**Uncharacterized protein C4B3.18 (SPCC4B3.18), Schizosaccharomyces pombe**

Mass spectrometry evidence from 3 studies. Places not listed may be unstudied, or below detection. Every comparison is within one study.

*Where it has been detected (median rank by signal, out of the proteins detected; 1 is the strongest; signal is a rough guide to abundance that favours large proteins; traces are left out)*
  cultured cells — no. 1800 of 3000 (2 studies, 1500 to 2100)

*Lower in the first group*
  Schizosaccharomyces pombe whole-cell lysates | phosphate-free medium for 8 h vs before starvation | 1.5×
  Schizosaccharomyces pombe whole-cell lysates | phosphate-free medium for 12 h vs before starvation | 1.5×
  Schizosaccharomyces pombe whole-cell lysates | phosphate-free medium for 24 h vs before starvation | 1.8×